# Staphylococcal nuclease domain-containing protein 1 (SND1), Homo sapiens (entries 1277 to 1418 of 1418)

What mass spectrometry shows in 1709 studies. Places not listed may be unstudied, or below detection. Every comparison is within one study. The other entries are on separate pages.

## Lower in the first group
* acinar cell carcinoma vs normal — formalin-fixed paraffin-embedded pancreas tissue from people — 2.4x (n=9)
* pancreatoblastoma vs normal — formalin-fixed paraffin-embedded pancreas tissue from people — 2.9x (n=9)
* pancreatic ductal adenocarcinoma vs normal — formalin-fixed paraffin-embedded pancreas tissue from people — 4.2x (n=9)
* 5 uM brequinar (7 days) vs DMSO — human PaTu-8902 pancreatic cancer cells — 1.7x (n=3)
* day 18 vs day 0 of neuronal induction, 3D culture — human ReNcell neural stem cells differentiated into neurons — 1.3x (n=2)
* CTCF degradation by IAA (24 h) vs untreated — human SEM B-cell acute lymphoblastic leukemia cells carrying an auxin-inducible degron on CTCF — 1.3x (n=3)
* CTCF degradation by IAA (48 h) vs untreated — human SEM B-cell acute lymphoblastic leukemia cells carrying an auxin-inducible degron on CTCF — 1.5x (n=3)
* differentiated vs undifferentiated, wild type — human SH-SY5Y neuroblastoma cells — 1.8x (n=3)
* periprosthetic joint infection vs non-infectious arthroplasty failure — sonicate fluid from arthroplasty components removed at revision surgery from people — 1.7x (n=24)
* oxaliplatin vs untreated, both with scramble siRNA — human SW620 colorectal cancer cells — 1.9x (n=3)
* oxaliplatin vs untreated, both with OGT knockdown — human SW620 colorectal cancer cells — 2x (n=3)
* TNF plus cycloheximide (24 h) vs before treatment — culture supernatant of human THP-1 cells — 3x (n=4)
* lytic reactivation vs latent, both UV-crosslinked — XRNAX interphase extracts from KSHV-infected human TREx-BCBL1-RTA cells — 1.9x (n=2)
* osteoblastic vs osteolytic prostate cancer bone metastasis — decalcified lumbar vertebral cancellous bone from human cadavers — 1.4x (n=14)

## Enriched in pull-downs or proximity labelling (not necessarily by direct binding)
* anti-SND1 pull-down vs IgG, uninfected cells — co-immunoprecipitations from human A549-ACE2 cells — 8.7x (n=2)
* anti-SND1 pull-down vs IgG, SARS-CoV-2 infected cells — co-immunoprecipitations from human A549-ACE2 cells — 8.1x (n=2)
* nanoparticle set A enrichment vs no nanoparticles — human cerebrospinal fluid peptides in the flow-through of mixed-mode anion exchange glycopeptide enrichment — 9.8x (n=2)
* nanoparticle set B enrichment vs no nanoparticles — human cerebrospinal fluid peptides in the flow-through of mixed-mode anion exchange glycopeptide enrichment — 14x (n=2)
* RP11-433J24.5 microprotein pull-down vs FLAG control — anti-FLAG pull-downs from human cells expressing FLAG-tagged constructs — 2.4x (n=3)
* APEX-KCNK3 pull-down vs YFP or empty-vector control — streptavidin pull-downs of biotinylated proteins from human cells expressing APEX constructs — quantified only in APEX-KCNK3 (n=3)
* 10 µM EdU vs no EdU — EdU-labelled chromatin pull-downs from human cultured cells — quantified only in 10 µM EdU (n=3)
* tcDNA TSB-C1 pull-down vs beads alone — streptavidin bead pull-downs from lysates of differentiated human KM571 muscle cells — 6.4x (n=3)
* FLAG-TurboID-UPF1 vs FLAG-TurboID alone, in wild-type cells — streptavidin pull-downs of biotinylated proteins from human Flp-In T-REx 293 cells expressing FLAG-TurboID constructs — quantified only in UPF1 WT (n=3)
* UV crosslinked vs non-crosslinked — poly(A) RNA-bound proteins from mitochondria isolated from 4-thiouridine-labelled human HEK293e cells — 15x (n=6)
* wild-type FUBI-eS30-StHA pull-down vs HASt-GFP pull-down — StrepTactin pull-downs from human HEK293 Flp-In T-REx cells — 38x (n=3)
* G73,74A FUBI-eS30-StHA pull-down vs HASt-GFP pull-down — StrepTactin pull-downs from human HEK293 Flp-In T-REx cells — 56x (n=3)
* G74V FUBI-eS30-StHA pull-down vs HASt-GFP pull-down — StrepTactin pull-downs from human HEK293 Flp-In T-REx cells — 57x (n=3)
* SH-SZT2 pull-down (starved) vs SH-GFP pull-down — anti-Strep pull-downs from human HEK293 Flp-In T-REx cells inducibly expressing SH-tagged bait — 24x (n=6)
* APEX2-CFTR WT pull-down vs non-transfected cells — streptavidin pull-downs of biotinylated proteins from human HEK293 cells — 43x (n=3)
* GFP-MGF360-21R pull-down vs GFP alone — anti-GFP pull-downs from human HEK293 cells infected with ASFV — 2.3x (n=3)
* anti-HA DICER IP vs anti-MYC control IP, both mock-infected — immunoprecipitates from Dicer-knockout HEK293T cells stably expressing FLAG-HA-tagged human DICER — 7.5x (n=3, technical repeats)
* organic solvent extraction of cross-linked nucleic acid-protein complexes vs total cell lysate — human 293T cells — 3.8x (n=3)
* StrepII-GIGYF2 pull-down vs mock transfection beads — StrepII pull-downs from human HEK293T cells — 8.9x (n=3)
* StrepII-GIGYF2 pull-down with RNase A vs mock transfection beads — StrepII pull-downs from human HEK293T cells — 18x (n=3)
* StrepII-GIGYF2 pull-down from spliceostatin A-treated cells vs mock transfection beads — StrepII pull-downs from human HEK293T cells — 7.8x (n=3)
* APEX2-SEC12 vs APEX2 alone, in parental cells — human 293T cells expressing APEX2 alone or APEX2-tagged ER exit site components — 5.1x (n=4)
* APEX2-SEC13 vs APEX2 alone, in parental cells — human 293T cells expressing APEX2 alone or APEX2-tagged ER exit site components — 3x (n=4)
* APEX2-SEC23B vs APEX2 alone, in parental cells — human 293T cells expressing APEX2 alone or APEX2-tagged ER exit site components — 3.5x (n=4)
* APEX2-SEC24A vs APEX2 alone, in parental cells — human 293T cells expressing APEX2 alone or APEX2-tagged ER exit site components — 2.4x (n=4); this study has 6 more such comparisons
* EGFP-RBM10 pull-down vs EGFP alone, both untreated — anti-GFP pull-downs from human HEK293T cells expressing EGFP-RBM10 vs anti-GFP pull-downs from human HEK293T cells expressing EGFP — 2.4x (n=3)
* K1 anti-dsRNA antibody pull-down vs control — anti-dsRNA antibody pull-downs from human HEK293T cell lysate — 11x (n=4)
* AIFM1-HA pull-down vs mock — anti-HA pull-downs from human HEK293T AIFM1 knockout cells — 35x (n=4)
* MCP-HSF1-VIRF2 pull-down vs unfused MCP pull-down — anti-FLAG pull-downs from human HEK293T cells expressing dCas9 and a CXCR4-targeting gRNA — 11x (n=4)
* MCP-VIRF2-HSF1 pull-down vs unfused MCP pull-down — anti-FLAG pull-downs from human HEK293T cells expressing dCas9 and a CXCR4-targeting gRNA — 12x (n=4)
* MCP-MLLx3-HSF1 pull-down vs unfused MCP pull-down — anti-FLAG pull-downs from human HEK293T cells expressing dCas9 and a CXCR4-targeting gRNA — 16x (n=4)
* MCP-HSF1-BEL1 pull-down vs unfused MCP pull-down — anti-FLAG pull-downs from human HEK293T cells expressing dCas9 and a CXCR4-targeting gRNA — 29x (n=4); this study has 4 more such comparisons
* ER-tag anti-HA IP vs control-tag IP — human HEK293T cells expressing EMC3-mScarlet epitope-tag constructs — 23x (n=3)
* HBc-HA pull-down vs empty vector control pull-down — anti-HA pull-downs from human HepG2-NTCP cells transfected with empty vector or HA-tagged hepatitis B virus core protein — quantified only in HBc-HA (n=3)
* IRE1α-TurboID vs V5-TurboID control, both with DMSO — streptavidin pull-downs of biotinylated proteins from human HMC-1.2 mast cell leukemia cells expressing IRE1α-TurboID vs streptavidin pull-downs of biotinylated proteins from human HMC-1.2 mast cell leukemia cells expressing V5-TurboID — 27x (n=3)
* IRE1α-TurboID vs V5-TurboID control, both with tunicamycin — streptavidin pull-downs of biotinylated proteins from human HMC-1.2 mast cell leukemia cells expressing IRE1α-TurboID vs streptavidin pull-downs of biotinylated proteins from human HMC-1.2 mast cell leukemia cells expressing V5-TurboID — 6.2x (n=3)
* EVI1 pull-down vs IgG control — anti-EVI1 RIME pull-downs from human HNT34 cells — 21x (n=2)
* IRE1β-FLAG pull-down vs control without transgene — anti-FLAG pull-downs from human LS174T colon epithelial cells — 3.8x (n=3)
* ISG15 pull-down in wild-type vs UBE2L6 (UBC8) knockout cells — anti-ISG15 immunoprecipitates from human MDA-MB-231 breast cancer cells — 4.7x (n=2)
* galectin-9 IP vs isotype IgG IP — anti-galectin-9 immunoprecipitates from human monocyte-derived dendritic cells vs anti-IgG isotype control immunoprecipitates from human monocyte-derived dendritic cells — quantified only in Gal9 IP (n=3)
* IFNAR1-TurboID vs Lyn11-GFP-TurboID, both with IFN-α2 for 20 min — streptavidin pull-downs of biotinylated proteins from human MRC-5/hTERT lung fibroblasts expressing TurboID fusions — quantified only in IFNAR1 20 min (n=3)
* IFNAR2-TurboID vs Lyn11-GFP-TurboID, no IFN-α2 — streptavidin pull-downs of biotinylated proteins from human MRC-5/hTERT lung fibroblasts expressing TurboID fusions — quantified only in IFNAR2 0 min (n=3)
* TMEM9B-AS1 RNA pull-down vs negative control RNA pull-down — RNA pull-downs from differentiated primary human skeletal muscle myotubes — 8x (n=3)
* TurboID-TRIM52 pull-down vs TurboID-EGFP pull-down, both untreated — streptavidin pull-downs of biotinylated proteins from human RKO cells expressing TurboID-TRIM52 vs streptavidin pull-downs of biotinylated proteins from human RKO cells expressing TurboID-EGFP — 3.2x (n=3)
* poly(I:C) vs poly(C) — nucleic acid affinity pull-downs from lysates of human THP-1 cells — 8.8x (n=4)
* G3BP1-APEX vs NES-APEX pull-down, both with DMSO and arsenate stress — streptavidin pull-downs of APEX-biotinylated proteins from tetracycline-induced human U2OS cells under sodium arsenate stress — 2.2x (n=3)
* G3BP1-APEX vs NES-APEX pull-down, both with QUMA-1 and arsenate stress — streptavidin pull-downs of APEX-biotinylated proteins from tetracycline-induced human U2OS cells under sodium arsenate stress — 2.1x (n=4)
* EVI1 pull-down vs IgG control — anti-EVI1 RIME pull-downs from human UCSD/AML1 cells — quantified only in EVI1 pull-down (n=2)

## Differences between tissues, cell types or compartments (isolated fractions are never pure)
* immune-enriched vs tumor-enriched cellular neighborhood — archival FFPE triple-negative breast cancer tissue, laser-microdissected cellular neighborhoods — 1.6x lower (n=4)
* P1 subpopulation vs unfractionated bulk sEVs — Homo sapiens cardiac progenitor cells extracellular vesicles — 1.8x lower (n=4)
* P2 subpopulation vs unfractionated bulk sEVs — Homo sapiens cardiac progenitor cells extracellular vesicles — 2x lower (n=4)
* nucleus vs cytoplasm in mock-infected cells — Homo sapiens cultured cells — 2.1x higher (n=4)
* cultured fibroblasts vs cultured keratinocytes — Homo sapiens — 2.2x higher (n=5)
* FOXJ1-positive vs FOXJ1-negative epithelium — laser-microdissected epithelial cells from human fallopian tube lesions and high-grade serous carcinoma — 1.5x lower (n=25)
* fibroblasts vs embryonic stem cells — Homo sapiens — 1.6x higher (n=3)
* nuclear vs cytoplasmic fraction, mock-infected — Homo sapiens foreskin fibroblasts — 4.5x lower (n=3)
* nuclear fraction vs cytoplasmic fraction — Homo sapiens HEK293F cells — 2.4x lower (n=4)
* hepatic stellate cells vs hepatocytes — Homo sapiens — 2x lower (n=3)
* HLE cells vs PH5CH hepatocytes — Homo sapiens — 1.8x lower (n=3)
* Huh-7 Lunet hepatoma cells vs HEK293 cells — Homo sapiens — 2.2x higher (n=4)
* neurites vs somata, wild-type ZNF804A — Homo sapiens iPSC-derived cortical neurons — 1.5x lower (n=5)
* KURAMOCHI vs NIHOVCAR3 cells — Homo sapiens — 2.6x higher (n=6)
* KURAMOCHI vs CAOV3 cells — Homo sapiens — 1.5x higher (n=6)
* liver sinusoidal endothelial cells vs hepatocytes — Homo sapiens — 2.8x lower (n=3)
* low-density vs normal-density neutrophils, both from G-CSF-treated donors — Homo sapiens — 2.4x higher (n=6)
* low-density vs normal-density neutrophils, both after surgery — Homo sapiens — 5.3x higher (n=4)
* blood vessels vs alveoli — laser-microdissected formalin-fixed paraffin-embedded lung sections from people with idiopathic pulmonary fibrosis — 1.8x lower (n=3)
* MoVes vs small EVs — extracellular vesicles from human MDA-MB-231 breast cancer cells — 2.4x lower (n=3)
* monocytes vs CD8+ T cells — Homo sapiens — 1.6x higher (n=4)
* nucleus vs whole cell input — human neural stem cells — 1.5x higher (n=4)
* islets vs exocrine tissue, non-pregnant — Homo sapiens — 2x lower (n=6)
* PC3 vs 22RV1 cells, both vehicle controls in full medium — Homo sapiens — 3.3x higher (n=2)
* RS4;11 B-ALL cells vs EBV B lymphoblastoid cells — Homo sapiens cell surface — 2.3x lower (n=3)
* SCC-25 cells vs HSC-6 cells — Homo sapiens — 1.6x higher (n=3)
* small extracellular vesicles vs cell lysate — human SW480 colorectal cancer cells — 2.5x lower (n=3)
* large extracellular vesicles vs cell lysate — human SW480 colorectal cancer cells — 2x lower (n=3)
* small extracellular vesicles vs cell lysate — human SW620 colorectal cancer cells — 2.9x lower (n=3)
* large extracellular vesicles vs cell lysate — human SW620 colorectal cancer cells — 2x lower (n=3)
* extracellular vesicles vs whole cell lysate — Homo sapiens trophectoderm stem cells — 2x lower (n=6)

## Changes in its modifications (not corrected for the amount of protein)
* S11 phosphorylation (Q7KZF4): vvDD-IL2 vaccinia virus infection vs mock — human PANC-1 pancreatic carcinoma cells — 2x higher (n=4)
* S150 phosphorylation (Q7KZF4): CT45 siRNA vs control siRNA, untreated — human 59M ovarian cancer cells — 1.9x lower (n=4)
* S426 phosphorylation (Q7KZF4): Salmonella infection for 2 h vs 30 min — human HCT116 cells — 1.6x higher (n=3)
* S426 phosphorylation (Q7KZF4): activation for 18 h vs unstimulated — human Jurkat T cells — 2.3x higher (n=3)
* S426 phosphorylation (Q7KZF4): USP7 inhibitor (2 h) vs untreated — human retinal pigment epithelial cells — 1.3x higher (n=3)
* S426 phosphorylation (Q7KZF4): USP7 inhibitor (4 h) vs untreated — human retinal pigment epithelial cells — 1.7x higher (n=2)
* S426 phosphorylation (Q7KZF4): DYRK1A(WT)-SFB overexpression vs parental — human RPE-1 retinal pigment epithelial cells — 2.6x higher (n=4)
* S426 phosphorylation (Q7KZF4): kinase-dead DYRK1A(K188R)-SFB vs wild-type DYRK1A-SFB overexpression — human RPE-1 retinal pigment epithelial cells — 2.8x lower (n=4)
* S426 and/or T429 phosphorylation (Q7KZF4): 2 µM rosiglitazone vs solvent control — differentiated human SGBS adipocytes at day 12 — 5.2x higher (n=4)
* S642 phosphorylation (Q7KZF4): 30 min anti-IgM stimulation vs unstimulated, both with DMSO solvent — human BL-2 Burkitt lymphoma cells — 6.6x higher (n=2)
* S645 phosphorylation (Q7KZF4): bFGF (50 ng/ml, 5 min) vs PBS, both with DMSO pretreatment — human D425 medulloblastoma cells — 1.6x lower (n=3)
* S645 phosphorylation (Q7KZF4): 10% serum (10 min) vs untreated — human ML-1 cells — 6.1x lower (n=4)
* S645 phosphorylation (Q7KZF4): vvDD-IL2 vaccinia virus infection vs mock — human PANC-1 pancreatic carcinoma cells — 2x higher (n=4)
* S645 phosphorylation (Q7KZF4): USP7 inhibitor (2 h) vs untreated — human retinal pigment epithelial cells — 3.1x higher (n=3)
* S645 phosphorylation (Q7KZF4): USP7 inhibitor (4 h) vs untreated — human retinal pigment epithelial cells — 4.4x higher (n=2)
* S645 phosphorylation (Q7KZF4): okadaic acid vs untreated — human retinal pigment epithelial cells — 1.8x higher (n=3)
* S7 phosphorylation (Q7KZF4): monkeypox virus infection (24 h) vs mock — human foreskin fibroblast HFF-1 cells — quantified only in MPXV 24 h (n=5)
* S781 phosphorylation (Q7KZF4): 18 nM carfilzomib (24 h) vs DMSO — human MM.1S multiple myeloma cells — 31x higher (n=3)
* S781 phosphorylation (Q7KZF4): USP7 inhibitor (2 h) vs untreated — human retinal pigment epithelial cells — 1.4x higher (n=3)
* S781 phosphorylation (Q7KZF4): USP7 inhibitor (4 h) vs untreated — human retinal pigment epithelial cells — 2.7x higher (n=2)
* S781 phosphorylation (Q7KZF4): DYRK1B-SFB overexpression (doxycycline, 36 h) vs DYRK1B control line — human RPE1 epithelial cells — 2.4x higher (n=2)
* S781 phosphorylation (Q7KZF4): DYRK1A(WT)-SFB overexpression vs parental — human RPE-1 retinal pigment epithelial cells — 5.1x higher (n=4)
* S781 phosphorylation (Q7KZF4): kinase-dead DYRK1A(K188R)-SFB vs wild-type DYRK1A-SFB overexpression — human RPE-1 retinal pigment epithelial cells — 4.9x lower (n=4)
* S781 phosphorylation (Q7KZF4): LB-100 (4 µM, 12 h) vs untreated — human SW-480 colorectal adenocarcinoma cells — 1.7x higher (n=4)
* S785 phosphorylation (Q7KZF4): 10% serum (10 min) vs untreated — human ML-1 cells — 6x higher (n=4)
* S909 phosphorylation (Q7KZF4): monkeypox virus infection (24 h) vs mock — human foreskin fibroblast HFF-1 cells — quantified only in MPXV 24 h (n=5)
* S909 phosphorylation (Q7KZF4): overnight delay vs direct processing, both snap-frozen — mononuclear cells from acute myeloid leukemia patient blood, snap-frozen — 11x higher (n=2)
* S909 phosphorylation (Q7KZF4): cisplatin for 24 h vs untreated, V5 control cells — human OVCAR5 ovarian cancer cells — 2.1x lower (n=4)
* S909 phosphorylation (Q7KZF4): cisplatin for 24 h vs untreated, V5-CT45 cells — human OVCAR5 ovarian cancer cells — 2.2x lower (n=4)
* S909 phosphorylation (Q7KZF4): vvDD-IL2 vaccinia virus infection vs mock — human PANC-1 pancreatic carcinoma cells — 2.8x higher (n=4)
* S909 phosphorylation (Q7KZF4): USP7 inhibitor (2 h) vs untreated — human retinal pigment epithelial cells — 2x lower (n=3)
* S909 phosphorylation (Q7KZF4): USP7 inhibitor (4 h) vs untreated — human retinal pigment epithelial cells — 1.6x lower (n=2)
* S909 phosphorylation (Q7KZF4): LB-100 (4 µM, 12 h) vs untreated — human SW-480 colorectal adenocarcinoma cells — 1.6x higher (n=4)
* T240 phosphorylation (Q7KZF4): 18 nM carfilzomib (24 h) vs DMSO — human MM.1S multiple myeloma cells — 14x higher (n=3)
* T240 phosphorylation (Q7KZF4): USP7 inhibitor (2 h) vs untreated — human retinal pigment epithelial cells — 1.7x higher (n=3)
* T240 phosphorylation (Q7KZF4): USP7 inhibitor (4 h) vs untreated — human retinal pigment epithelial cells — 4.3x higher (n=2)
* T240 phosphorylation (Q7KZF4): DYRK1B-SFB overexpression (doxycycline, 36 h) vs DYRK1B control line — human RPE1 epithelial cells — 1.5x higher (n=2)
* Y109 tyrosine phosphorylation (Q7KZF4): CSK inhibitor (15 min) vs DMSO — human HBL1 B-cell lymphoma cells — 1.5x lower (n=3)
* Y109 phosphorylation (Q7KZF4): erdafitinib-resistant vs parental — human JMSU1 bladder cancer cells — 11x higher (n=3)
* Y109 phosphorylation (Q7KZF4): pancreatic tumor vs non-tumor tissue — human pancreatic tissue — 6.1x lower (n=15)
* Y109 phosphorylation (Q7KZF4): regorafenib, selumetinib, vemurafenib and GDC-0994 combination vs vehicle — human SW620 colorectal carcinoma cells — 2.3x higher (n=2)
* Y329 phosphorylation (Q7KZF4): 30 min anti-IgM stimulation vs unstimulated, both with DMSO solvent — human BL-2 Burkitt lymphoma cells — 1.8x higher (n=2)
* Y329 phosphotyrosine (Q7KZF4): CRP-XL (10 µg/ml, 5 min) vs resting — washed blood platelets from healthy adult volunteers — 1.9x higher (n=5)
* Y329 phosphorylation (Q7KZF4): imatinib vs untreated in K562 — human K562 chronic myeloid leukemia cells and their imatinib-resistant derivative ImR — 1.9x lower (n=4)
* Y329 phosphotyrosine (Q7KZF4): BTK L528W vs wild-type BTK, both DMSO-treated — human TMD8 lymphoma cells expressing BTK — 1.9x lower (n=2)
* Y329 phosphotyrosine (Q7KZF4): pirtobrutinib vs DMSO in wild-type BTK cells — human TMD8 lymphoma cells expressing BTK — 2.4x lower (n=2)
* Y329 phosphotyrosine (Q7KZF4): pirtobrutinib vs DMSO in BTK L528W cells — human TMD8 lymphoma cells expressing BTK — 3x lower (n=3)
* Y421 phosphorylation (Q7KZF4): 10% serum (10 min) vs untreated — human DLD-1 cells — 6.7x lower (n=4)
* Y533 phosphotyrosine (Q7KZF4): ETC-159 (56 h) vs vehicle — orthotopic xenograft tumours of human HPAF-II pancreatic cancer cells in NSG mice — 2.1x higher (n=5)